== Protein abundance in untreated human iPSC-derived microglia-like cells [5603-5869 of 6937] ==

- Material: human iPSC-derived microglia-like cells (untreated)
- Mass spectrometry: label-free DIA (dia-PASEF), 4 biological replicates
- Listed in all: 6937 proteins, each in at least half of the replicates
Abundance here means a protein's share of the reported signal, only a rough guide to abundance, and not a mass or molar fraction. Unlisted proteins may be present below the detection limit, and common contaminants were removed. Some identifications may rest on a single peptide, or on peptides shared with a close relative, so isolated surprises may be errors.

rank	gene	protein	share (ppm)	detected in
5603	SNX24	Sorting nexin-24	7.3	4/4
5604	P2RX1	P2X purinoceptor 1	7.3	4/4
5605	ARL6IP6	ADP-ribosylation factor-like protein 6-interacting protein 6	7.3	3/4
5606	PFKFB4	6-phosphofructo-2-kinase/fructose-2,6-bisphosphatase 4	7.3	4/4
5607	DNLZ	DNL-type zinc finger protein	7.3	4/4
5608	NOL7	U3 small nucleolar RNA-associated protein NOL7	7.3	4/4
5609	PIAS1	E3 SUMO-protein ligase PIAS1	7.3	4/4
5610	GNGT2	Guanine nucleotide-binding protein G(I)/G(S)/G(O) subunit gamma-T2	7.3	4/4
5611	SLC30A5	Proton-coupled zinc antiporter SLC30A5	7.3	4/4
5612	GATA4	Transcription factor GATA-4	7.3	4/4
5613	FNDC3B	Fibronectin type III domain-containing protein 3B	7.3	4/4
5614	RXRA	Retinoic acid receptor RXR-alpha	7.3	4/4
5615	BTBD1	BTB/POZ domain-containing protein 1	7.2	4/4
5616	AKAP1	A-kinase anchor protein 1, mitochondrial	7.2	4/4
5617	ZDHHC18	Palmitoyltransferase ZDHHC18	7.2	4/4
5618	SALL4	Sal-like protein 4	7.2	4/4
5619	MSI1	RNA-binding protein Musashi homolog 1	7.2	4/4
5620	PXMP2	Peroxisomal membrane protein 2	7.2	4/4
5621	OXR1	Oxidation resistance protein 1	7.2	4/4
5622	MIS12	Protein MIS12 homolog	7.2	4/4
5623	AFF4	AF4/FMR2 family member 4	7.2	4/4
5624	INTS2	Integrator complex subunit 2	7.2	4/4
5625	AGFG2	Arf-GAP domain and FG repeat-containing protein 2	7.2	4/4
5626	UCK1	Uridine-cytidine kinase 1	7.2	4/4
5627	GMEB2	Glucocorticoid modulatory element-binding protein 2	7.2	4/4
5628	MRPS18C	Small ribosomal subunit protein bS18m	7.2	4/4
5629	TBCEL	Tubulin-specific chaperone cofactor E-like protein	7.2	4/4
5630	ARFGAP3	ADP-ribosylation factor GTPase-activating protein 3	7.2	4/4
5631	MAF	Transcription factor Maf	7.2	4/4
5632	UBAC1	Ubiquitin-associated domain-containing protein 1	7.2	4/4
5633	RNF214	RING finger protein 214	7.2	4/4
5634	PHRF1	PHD and RING finger domain-containing protein 1	7.1	4/4
5635	STARD5	StAR-related lipid transfer protein 5	7.1	4/4
5636	ZNF384	Zinc finger protein 384	7.1	4/4
5637	SLC39A10	Zinc transporter ZIP10	7.1	4/4
5638	UNK	RING finger protein unkempt homolog	7.1	4/4
5639	FHL1	Four and a half LIM domains protein 1	7.1	4/4
5640	RPUSD3	Mitochondrial mRNA pseudouridine synthase RPUSD3	7.1	4/4
5641	MBD4	Methyl-CpG-binding domain protein 4	7.1	4/4
5642	AFG1L	AFG1-like ATPase	7.1	4/4
5643	ACP6	Lysophosphatidic acid phosphatase type 6	7.1	4/4
5644	RAC3	Ras-related C3 botulinum toxin substrate 3	7.1	4/4
5645	DDX49	Probable ATP-dependent RNA helicase DDX49	7.1	4/4
5646	ZNF346	Zinc finger protein 346	7.1	4/4
5647	EPHA2	Ephrin type-A receptor 2	7.1	4/4
5648	TUBB8	Tubulin beta-8 chain	7.1	4/4
5649	CCDC71L	Coiled-coil domain-containing protein 71L	7.1	4/4
5650	STK11	Serine/threonine-protein kinase STK11	7.1	4/4
5651	BACH1	Transcription regulator protein BACH1	7.1	4/4
5652	PPIP5K1	Inositol hexakisphosphate and diphosphoinositol-pentakisphosphate kinase 1	7.1	4/4
5653	GTDC1	tRNA-queuosine alpha-mannosyltransferase	7.1	4/4
5654	RSL24D1	Probable ribosome biogenesis protein RLP24	7.1	4/4
5655	B4GALT4	Beta-1,4-galactosyltransferase 4	7.1	3/4
5656	PANK1	Pantothenate kinase 1	7.1	4/4
5657	NR2C2	Nuclear receptor subfamily 2 group C member 2	7.1	4/4
5658	EPM2AIP1	EPM2A-interacting protein 1	7	4/4
5659	DCLK2	Serine/threonine-protein kinase DCLK2	7	4/4
5660	GNL3L	Guanine nucleotide-binding protein-like 3-like protein	7	4/4
5661	LSM8	U6 snRNA-associated Sm-like protein LSm8	7	4/4
5662	ZYG11B	Protein zyg-11 homolog B	7	4/4
5663	ANKRD46	Ankyrin repeat domain-containing protein 46	7	4/4
5664	MGMT	Methylated-DNA--protein-cysteine methyltransferase	7	4/4
5665	MPND	MPN domain-containing protein	7	4/4
5666	FZD2	Frizzled-2	7	4/4
5667	HAAO	3-hydroxyanthranilate 3,4-dioxygenase	7	4/4
5668	RIF1	Telomere-associated protein RIF1	7	4/4
5669	PYCR3	Pyrroline-5-carboxylate reductase 3	7	4/4
5670	FLVCR1	Choline/ethanolamine transporter FLVCR1	7	4/4
5671	CCDC90B	Coiled-coil domain-containing protein 90B, mitochondrial	7	3/4
5672	SIN3B	Paired amphipathic helix protein Sin3b	7	4/4
5673	FXN	Frataxin, mitochondrial	7	4/4
5674	CENPB	Major centromere autoantigen B	7	4/4
5675	NCOR1	Nuclear receptor corepressor 1	7	4/4
5676	CEBPB	CCAAT/enhancer-binding protein beta	7	4/4
5677	RNPC3	RNA-binding region-containing protein 3	7	4/4
5678	PKD2	Polycystin-2	7	4/4
5679	OASL	2'-5'-oligoadenylate synthase-like protein	7	3/4
5680	PIGO	GPI ethanolamine phosphate transferase 3, catalytic subunit	7	4/4
5681	DAG1	Dystroglycan 1	7	4/4
5682	SYT6	Synaptotagmin-6	7	4/4
5683	POLG2	DNA polymerase subunit gamma-2	6.9	4/4
5684	ZGPAT	Zinc finger CCCH-type with G patch domain-containing protein	6.9	4/4
5685	DNAJB4	DnaJ homolog subfamily B member 4	6.9	4/4
5686	COX17	Cytochrome c oxidase copper chaperone	6.9	4/4
5687	ITPR3	Inositol 1,4,5-trisphosphate-gated calcium channel ITPR3	6.9	4/4
5688	LZTR1	Leucine-zipper-like transcriptional regulator 1	6.9	4/4
5689	PRMT9	Protein arginine N-methyltransferase 9	6.9	4/4
5690	TTL	Tubulin--tyrosine ligase	6.9	4/4
5691	KMT2C	Histone-lysine N-methyltransferase 2C	6.9	4/4
5692	SMAD4	Mothers against decapentaplegic homolog 4	6.9	4/4
5693	URI1	Unconventional prefoldin RPB5 interactor 1	6.9	4/4
5694	TBC1D8B	TBC1 domain family member 8B	6.9	4/4
5695	ZNG1B/ZNG1A	Zinc-regulated GTPase metalloprotein activator 1B	6.9	4/4
5696	MINDY3	Ubiquitin carboxyl-terminal hydrolase MINDY-3	6.9	4/4
5697	GPATCH11	G patch domain-containing protein 11	6.9	4/4
5698	PHF12	PHD finger protein 12	6.9	4/4
5699	HDAC5	Histone deacetylase 5	6.9	4/4
5700	GLRX5	Glutaredoxin-related protein 5, mitochondrial	6.9	4/4
5701	MICU2	Calcium uptake protein 2, mitochondrial	6.9	4/4
5702	ZNF652	Zinc finger protein 652	6.9	4/4
5703	PTRH1	Peptidyl-tRNA hydrolase	6.9	4/4
5704	HDAC10	Polyamine deacetylase HDAC10	6.9	4/4
5705	CCDC86	Coiled-coil domain-containing protein 86	6.9	4/4
5706	RIOK1	Serine/threonine-protein kinase RIO1	6.9	4/4
5707	MBTPS1	Membrane-bound transcription factor site-1 protease	6.9	4/4
5708	DGKQ	Diacylglycerol kinase theta	6.8	4/4
5709	TMED3	Transmembrane emp24 domain-containing protein 3	6.8	4/4
5710	RAB6C	Ras-related protein Rab-6C	6.8	4/4
5711	IFNAR2	Interferon alpha/beta receptor 2	6.8	4/4
5712	MBTD1	MBT domain-containing protein 1	6.8	4/4
5713	CAAP1	Caspase activity and apoptosis inhibitor 1	6.8	4/4
5714	HSF1	Heat shock factor protein 1	6.8	4/4
5715	SYNRG	Synergin gamma	6.8	4/4
5716	DDHD2	Triacylglycerol hydrolase DDHD2	6.8	4/4
5717	TUT4	Terminal uridylyltransferase 4	6.8	4/4
5718	GASK1B	Golgi-associated kinase 1B	6.8	4/4
5719	GPN2	GPN-loop GTPase 2	6.8	4/4
5720	CEMIP	Cell migration-inducing and hyaluronan-binding protein	6.8	4/4
5721	PTCD1	Pentatricopeptide repeat-containing protein 1, mitochondrial	6.8	4/4
5722	TAF4	Transcription initiation factor TFIID subunit 4	6.8	4/4
5723	PLEKHJ1	Pleckstrin homology domain-containing family J member 1	6.8	4/4
5724	NENF	Neudesin	6.8	4/4
5725	CLEC4A	C-type lectin domain family 4 member A	6.8	4/4
5726	MBLAC2	Acyl-coenzyme A thioesterase MBLAC2	6.8	4/4
5727	CARD6	Caspase recruitment domain-containing protein 6	6.8	4/4
5728	NUCKS1	Nuclear ubiquitous casein and cyclin-dependent kinase substrate 1	6.8	4/4
5729	GGACT	Gamma-glutamylaminecyclotransferase	6.8	4/4
5730	RCHY1	RING finger and CHY zinc finger domain-containing protein 1	6.8	4/4
5731	Mgu	Uroporphyrinogen-III synthase	6.8	4/4
5732	STX5	Syntaxin-5	6.8	4/4
5733	SLC2A13	Proton myo-inositol cotransporter	6.7	4/4
5734	MX2	Interferon-induced GTP-binding protein Mx2	6.7	4/4
5735	ORC3	Origin recognition complex subunit 3	6.7	4/4
5736	RPRD2	Regulation of nuclear pre-mRNA domain-containing protein 2	6.7	4/4
5737	HMG20A	High mobility group protein 20A	6.7	4/4
5738	GPR108	Protein GPR108	6.7	4/4
5739	FBXO3	F-box only protein 3	6.7	4/4
5740	ALDH5A1	Succinate-semialdehyde dehydrogenase, mitochondrial	6.7	4/4
5741	SPOUT1	28S rRNA (uridine-N(3))-methyltransferase	6.7	4/4
5742	POM121	Nuclear envelope pore membrane protein POM 121	6.7	4/4
5743	TMEM68	DGAT1/2-independent enzyme synthesizing storage lipids	6.7	4/4
5744	AGAP3	Arf-GAP with GTPase, ANK repeat and PH domain-containing protein 3	6.7	4/4
5745	PREPL	Prolyl endopeptidase-like	6.7	4/4
5746	AP1S3	AP-1 complex subunit sigma-3	6.7	4/4
5747	TTYH3	Protein tweety homolog 3	6.7	4/4
5748	ANKRD54	Ankyrin repeat domain-containing protein 54	6.7	4/4
5749	REPIN1	DNA-binding protein REPIN1	6.7	4/4
5750	BLOC1S2	Biogenesis of lysosome-related organelles complex 1 subunit 2	6.7	4/4
5751	ZNF706	Zinc finger protein 706	6.7	4/4
5752	DOCK1	Dedicator of cytokinesis protein 1	6.7	4/4
5753	ELP4	Elongator complex protein 4	6.7	4/4
5754	PIGN	GPI ethanolamine phosphate transferase 1	6.7	4/4
5755	NEDD1	Protein NEDD1	6.7	4/4
5756	RAB11FIP5	Rab11 family-interacting protein 5	6.7	4/4
5757	ZC3H12D	Probable ribonuclease ZC3H12D	6.7	4/4
5758	TUBGCP6	Gamma-tubulin complex component 6	6.7	4/4
5759	USP48	Ubiquitin carboxyl-terminal hydrolase 48	6.7	4/4
5760	POLR1B	DNA-directed RNA polymerase I subunit RPA2	6.7	4/4
5761	DHX34	Probable ATP-dependent RNA helicase DHX34	6.6	4/4
5762	KIDINS220	Kinase D-interacting substrate of 220 kDa	6.6	4/4
5763	METTL16	RNA N(6)-adenosine-methyltransferase METTL16	6.6	4/4
5764	TANGO6	Transport and Golgi organization protein 6 homolog	6.6	4/4
5765	KCTD18	BTB/POZ domain-containing protein KCTD18	6.6	4/4
5766	MARS2	Methionine--tRNA ligase, mitochondrial	6.6	4/4
5767	GALNT6	Polypeptide N-acetylgalactosaminyltransferase 6	6.6	4/4
5768	PTPN7	Tyrosine-protein phosphatase non-receptor type 7	6.6	4/4
5769	B3GLCT	Beta-1,3-glucosyltransferase	6.6	4/4
5770	MUL1	Mitochondrial ubiquitin ligase activator of NFKB 1	6.6	4/4
5771	KATNA1	Katanin p60 ATPase-containing subunit A1	6.6	4/4
5772	PPP1R16B	Protein phosphatase 1 regulatory inhibitor subunit 16B	6.6	4/4
5773	ODF2	Outer dense fiber protein 2	6.6	4/4
5774	SMG9	Nonsense-mediated mRNA decay factor SMG9	6.6	4/4
5775	GCC1	GRIP and coiled-coil domain-containing protein 1	6.6	4/4
5776	SMN1	Survival motor neuron protein	6.6	4/4
5777	SENP1	Sentrin-specific protease 1	6.6	4/4
5778	RDH10	Retinol dehydrogenase 10	6.6	4/4
5779	SETD1B	Histone-lysine N-methyltransferase SETD1B	6.6	4/4
5780	TMEM164	Transmembrane protein 164	6.6	4/4
5781	BMI1	Polycomb complex protein BMI-1	6.6	4/4
5782	PAN3	PAN2-PAN3 deadenylation complex subunit PAN3	6.6	4/4
5783	CYB5A	Cytochrome b5	6.6	4/4
5784	ZMYM3	Zinc finger MYM-type protein 3	6.6	4/4
5785	ARHGAP21	Rho GTPase-activating protein 21	6.6	4/4
5786	GNB1L	Guanine nucleotide-binding protein subunit beta-like protein 1	6.6	4/4
5787	TCP11L1	T-complex protein 11-like protein 1	6.6	4/4
5788	LMBRD2	G-protein coupled receptor-associated protein LMBRD2	6.6	4/4
5789	CES2	Cocaine esterase	6.6	4/4
5790	TMEM201	Transmembrane protein 201	6.6	4/4
5791	POLD3	DNA polymerase delta subunit 3	6.6	4/4
5792	SNTB2	Beta-2-syntrophin	6.6	4/4
5793	DNAJC21	DnaJ homolog subfamily C member 21	6.6	4/4
5794	MLLT6	Protein AF-17	6.6	4/4
5795	FBP1	Fructose-1,6-bisphosphatase 1	6.6	4/4
5796	SESN3	Sestrin-3	6.6	4/4
5797	ENO3	Beta-enolase	6.5	4/4
5798	SLC26A2	Sulfate transporter	6.5	4/4
5799	WIPI1	WD repeat domain phosphoinositide-interacting protein 1	6.5	4/4
5800	CYP27A1	Sterol 26-hydroxylase, mitochondrial	6.5	4/4
5801	NUDT12	NAD-capped RNA hydrolase NUDT12	6.5	4/4
5802	CUX1	Homeobox protein cut-like 1	6.5	4/4
5803	GAB2	GRB2-associated-binding protein 2	6.5	4/4
5804	PFDN4	Prefoldin subunit 4	6.5	4/4
5805	RAB27A	Ras-related protein Rab-27A	6.5	4/4
5806	DCUN1D5	DCN1-like protein 5	6.5	4/4
5807	IRF9	Interferon regulatory factor 9	6.5	4/4
5808	CLK3	Dual specificity protein kinase CLK3	6.5	4/4
5809	XIAP	E3 ubiquitin-protein ligase XIAP	6.5	4/4
5810	ABHD3	Phospholipase ABHD3	6.5	4/4
5811	USE1	Vesicle transport protein USE1	6.5	3/4
5812	FCHSD1	F-BAR and double SH3 domains protein 1	6.5	4/4
5813	LTV1	Protein LTV1 homolog	6.5	4/4
5814	CCNH	Cyclin-H	6.4	4/4
5815	C4A	Complement C4-A	6.4	4/4
5816	WDFY2	WD repeat and FYVE domain-containing protein 2	6.4	4/4
5817	BANP	Protein BANP	6.4	4/4
5818	CCNYL1	Cyclin-Y-like protein 1	6.4	4/4
5819	GTPBP10	GTP-binding protein 10	6.4	4/4
5820	ROGDI	Protein rogdi homolog	6.4	4/4
5821	NAPB	Beta-soluble NSF attachment protein	6.4	4/4
5822	RPLP1	Large ribosomal subunit protein P1	6.4	4/4
5823	CDK5RAP1	Mitochondrial tRNA methylthiotransferase CDK5RAP1	6.4	4/4
5824	SOS2	Son of sevenless homolog 2	6.4	4/4
5825	DAXX	Death domain-associated protein 6	6.4	4/4
5826	GMEB1	Glucocorticoid modulatory element-binding protein 1	6.4	4/4
5827	CARNMT1	Carnosine N-methyltransferase	6.4	4/4
5828	CHAC2	Glutathione-specific gamma-glutamylcyclotransferase 2	6.4	4/4
5829	MAST3	Microtubule-associated serine/threonine-protein kinase 3	6.4	4/4
5830	SCIN	Scinderin	6.4	4/4
5831	C15orf40	UPF0235 protein C15orf40	6.4	4/4
5832	SLU7	Pre-mRNA-splicing factor SLU7	6.4	4/4
5833	ZBED1	E3 SUMO-protein ligase ZBED1	6.4	4/4
5834	ZNF672	Zinc finger protein 672	6.4	4/4
5835	NKAP	NF-kappa-B-activating protein	6.4	4/4
5836	HAO1	2-Hydroxyacid oxidase 1	6.4	4/4
5837	NFATC1	Nuclear factor of activated T-cells, cytoplasmic 1	6.3	4/4
5838	NYNRIN	Protein NYNRIN	6.3	4/4
5839	KDM6A	Lysine-specific demethylase 6A	6.3	4/4
5840	SPNS3	Protein spinster homolog 3	6.3	4/4
5841	KDM2B	Lysine-specific demethylase 2B	6.3	4/4
5842	TMEM126B	Complex I assembly factor TMEM126B, mitochondrial	6.3	4/4
5843	PHF10	PHD finger protein 10	6.3	4/4
5844	PHYHD1	Phytanoyl-CoA dioxygenase domain-containing protein 1	6.3	4/4
5845	THEM4	Acyl-coenzyme A thioesterase THEM4	6.3	4/4
5846	GOLGA1	Golgin subfamily A member 1	6.3	4/4
5847	FPGS	Folylpolyglutamate synthase, mitochondrial	6.3	4/4
5848	CALCOCO2	Calcium-binding and coiled-coil domain-containing protein 2	6.3	4/4
5849	LPCAT4	Lysophospholipid acyltransferase LPCAT4	6.3	4/4
5850	TDP2	Tyrosyl-DNA phosphodiesterase 2	6.3	4/4
5851	ZBTB2	Zinc finger and BTB domain-containing protein 2	6.3	4/4
5852	POLR3E	DNA-directed RNA polymerase III subunit RPC5	6.3	4/4
5853	PUSL1	tRNA pseudouridine synthase-like 1	6.3	4/4
5854	GTPBP8	GTP-binding protein 8	6.3	4/4
5855	RIPK2	Receptor-interacting serine/threonine-protein kinase 2	6.3	4/4
5856	TTC27	Tetratricopeptide repeat protein 27	6.3	4/4
5857	SLC7A6	Y+L amino acid transporter 2	6.3	4/4
5858	RNF185	E3 ubiquitin-protein ligase RNF185	6.3	4/4
5859	PEX3	Peroxisomal biogenesis factor 3	6.3	4/4
5860	TMEM177	Transmembrane protein 177	6.3	4/4
5861	ATP11C	Phospholipid-transporting ATPase IG	6.3	4/4
5862	USP28	Ubiquitin carboxyl-terminal hydrolase 28	6.3	4/4
5863	CPEB4	Cytoplasmic polyadenylation element-binding protein 4	6.3	4/4
5864	EDEM2	ER degradation-enhancing alpha-mannosidase-like protein 2	6.2	4/4
5865	GPAM	Glycerol-3-phosphate acyltransferase 1, mitochondrial	6.2	4/4
5866	MED6	Mediator of RNA polymerase II transcription subunit 6	6.2	4/4
5867	MTERF4	Transcription termination factor 4, mitochondrial	6.2	4/4
5868	SPIRE1	Protein spire homolog 1	6.2	4/4
5869	PRPF18	Pre-mRNA-splicing factor 18	6.2	4/4